Title: Enterococcus faecalis OG1RF proteome at 6 h versus 1 h after dilution into fresh BHI broth

Overnight cultures of Enterococcus faecalis OG1RF were diluted into fresh brain heart infusion broth and grown statically at 37 °C. Cells collected at 6 h, when growth was slowing toward stationary phase, are compared with lag-phase cells at 1 h. Late-culture changes can reflect nutrient depletion and rising cell density, which switches on quorum sensing.

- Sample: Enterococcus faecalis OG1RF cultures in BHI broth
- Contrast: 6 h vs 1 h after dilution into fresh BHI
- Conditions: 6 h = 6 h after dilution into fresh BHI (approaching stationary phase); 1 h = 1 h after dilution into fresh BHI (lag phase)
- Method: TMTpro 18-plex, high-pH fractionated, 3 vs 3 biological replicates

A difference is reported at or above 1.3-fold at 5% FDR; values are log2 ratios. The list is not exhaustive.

Of 507 proteins tested, 32 were higher and 53 lower in “6 h” than in “1 h”.

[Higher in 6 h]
- entV (enterococcin EntV): +1.6, 3/3 agree
- pyrF (orotidine-5'-phosphate decarboxylase): +1.3, 3/3 agree
- tyrP (tyrosine-tyramine antiporter): +1.2, 3/3 agree
- pyrR (bifunctional pyr operon transcriptional regulator/uracil phosphoribosyltransferase PyrR): +1.2, 3/3 agree
- amaP (alkaline shock response membrane anchor protein AmaP): +1.1, 3/3 agree
- pyrE (orotate phosphoribosyltransferase): +1.1, 3/3 agree
- atpB (F0F1 ATP synthase subunit A): +1.0, 3/3 agree
- ahpC (alkyl hydroperoxide reductase subunit C): +0.9, 3/3 agree
- tdc (tyrosine decarboxylase): +0.9, 3/3 agree
- sprE (serine proteinase SprE): +0.8, 3/3 agree
- opp2B (oligopeptide ABC transporter permease Opp2B): +0.7, 3/3 agree
- yidC (membrane protein insertase YidC): +0.7, 3/3 agree
- budA (acetolactate decarboxylase): +0.7, 3/3 agree
- thiE (thiamine phosphate synthase): +0.7, 3/3 agree
- gelE (M4 family metallopeptidase coccolysin): +0.6, 3/3 agree
- gst (DinB family glutathione transferase): +0.6, 3/3 agree
- opp1C (oligopeptide ABC transporter permease Opp1C): +0.6, 3/3 agree
- alsS (acetolactate synthase AlsS): +0.5, 3/3 agree
- nrdG (anaerobic ribonucleoside-triphosphate reductase activating protein): +0.5, 3/3 agree
- glpO (type 1 glycerol-3-phosphate oxidase): +0.5, 3/3 agree
- cysK (cysteine synthase A): +0.5, 3/3 agree
- fsrC (sensor histidine kinase FsrC): +0.5, 3/3 agree
- dapA (4-hydroxy-tetrahydrodipicolinate synthase): +0.5, 3/3 agree
- raiA (ribosome-associated translation inhibitor RaiA): +0.5, 3/3 agree
- nadE (ammonia-dependent NAD(+) synthetase): +0.4, 3/3 agree
- bph (biofilm phosphatase Bph): +0.4, 3/3 agree
- msrB (peptide-methionine (R)-S-oxide reductase MsrB): +0.4, 3/3 agree
- fsrA (response regulator FsrA): +0.4, 3/3 agree
- coaC (phosphopantothenoylcysteine decarboxylase): +0.4, 3/3 agree
- nrdI (class Ib ribonucleoside-diphosphate reductase assembly flavoprotein NrdI): +0.4, 3/3 agree
- fabI (enoyl-ACP reductase FabI): +0.4, 3/3 agree
- mscL (large conductance mechanosensitive channel protein MscL): +0.4, 3/3 agree

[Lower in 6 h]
- clpB (ATP-dependent chaperone ClpB): -2.0, 3/3 agree
- mfd (transcription-repair coupling factor): -1.6, 3/3 agree
- rpoC (DNA-directed RNA polymerase subunit beta'): -1.5, 3/3 agree
- infB (translation initiation factor IF-2): -1.5, 3/3 agree
- rpoB (DNA-directed RNA polymerase subunit beta): -1.3, 3/3 agree
- addA (helicase-exonuclease AddAB subunit AddA): -1.1, 3/3 agree
- citF (citrate lyase subunit alpha): -1.1, 3/3 agree
- nagE (N-acetylglucosamine-specific PTS transporter subunit IIBC): -1.1, 3/3 agree
- citE (citrate (pro-3S)-lyase subunit beta): -1.1, 3/3 agree
- arcC (carbamate kinase): -1.1, 3/3 agree
- mutS (DNA mismatch repair protein MutS): -1.1, 3/3 agree
- arcA (arginine deiminase): -1.0, 3/3 agree
- argF (ornithine carbamoyltransferase): -1.0, 3/3 agree
- uvrA (excinuclease ABC subunit UvrA): -1.0, 3/3 agree
- treP (PTS system trehalose-specific EIIBC component): -1.0, 3/3 agree
- rpsN (30S ribosomal protein S14): -0.9, 3/3 agree
- glmS (glutamine--fructose-6-phosphate transaminase (isomerizing)): -0.9, 3/3 agree
- smc (chromosome segregation protein SMC): -0.9, 3/3 agree
- dnaJ (molecular chaperone DnaJ): -0.8, 3/3 agree
- dhaK (dihydroxyacetone kinase subunit DhaK): -0.8, 3/3 agree
- citD (citrate lyase acyl carrier protein): -0.8, 3/3 agree
- murA (UDP-N-acetylglucosamine 1-carboxyvinyltransferase): -0.8, 3/3 agree
- dnaK (molecular chaperone DnaK): -0.8, 3/3 agree
- recJ (single-stranded-DNA-specific exonuclease RecJ): -0.8, 3/3 agree
- dltD (D-alanyl-lipoteichoic acid biosynthesis protein DltD): -0.7, 3/3 agree
- ileS (isoleucine--tRNA ligase): -0.7, 3/3 agree
- dhaL (dihydroxyacetone kinase subunit DhaL): -0.7, 3/3 agree
- lcl (valine--tRNA ligase): -0.7, 3/3 agree
- rpmI (50S ribosomal protein L35): -0.7, 3/3 agree
- recN (DNA repair protein RecN): -0.6, 3/3 agree
- citC: -0.6, 3/3 agree
- uvrB (excinuclease ABC subunit UvrB): -0.6, 3/3 agree
- aroF (3-deoxy-7-phosphoheptulonate synthase): -0.6, 3/3 agree
- mnmG (tRNA uridine-5-carboxymethylaminomethyl(34) synthesis enzyme MnmG): -0.5, 3/3 agree
- dusB (tRNA dihydrouridine synthase DusB): -0.5, 3/3 agree
- citX (citrate lyase holo-): -0.5, 3/3 agree
- alaS (alanine--tRNA ligase): -0.5, 3/3 agree
- efrA (multidrug efflux ABC transporter subunit EfrA): -0.5, 3/3 agree
- secA (preprotein translocase subunit SecA): -0.5, 3/3 agree
- kduI (5-dehydro-4-deoxy-D-glucuronate isomerase): -0.5, 3/3 agree
- aroC (chorismate synthase): -0.5, 3/3 agree
- rsfS (ribosome silencing factor): -0.5, 3/3 agree
- lacD (tagatose-bisphosphate aldolase): -0.5, 3/3 agree
- dcm (DNA (cytosine-5-)-methyltransferase): -0.5, 3/3 agree
- mnmE (tRNA uridine-5-carboxymethylaminomethyl(34) synthesis GTPase MnmE): -0.4, 3/3 agree
- mgtA (magnesium-translocating P-type ATPase): -0.4, 3/3 agree
- pfkB (1-phosphofructokinase): -0.4, 3/3 agree
- gyrA (DNA gyrase subunit A): -0.4, 3/3 agree
- rbfA (30S ribosome-binding factor RbfA): -0.4, 3/3 agree
- lsa(A) (ABC-F type ribosomal protection protein Lsa(A)): -0.4, 3/3 agree
- thiD (bifunctional hydroxymethylpyrimidine kinase/phosphomethylpyrimidine kinase): -0.4, 3/3 agree
- nifJ (pyruvate:ferredoxin (flavodoxin) oxidoreductase): -0.4, 3/3 agree
- aroB (3-dehydroquinate synthase): -0.4, 3/3 agree

Pyrimidine biosynthesis proteins (PyrF, PyrE, PyrR), the enterococcin EntV and the Fsr quorum-sensing components FsrA and FsrC are higher at 6 h, along with the ribosome-associated inhibitor RaiA. Lower at 6 h are RNA polymerase subunits RpoB and RpoC, translation initiation factor IF-2 and DNA repair proteins such as Mfd, MutS, UvrA and AddA. The chaperones ClpB, DnaK and DnaJ and arginine deiminase pathway enzymes are also lower.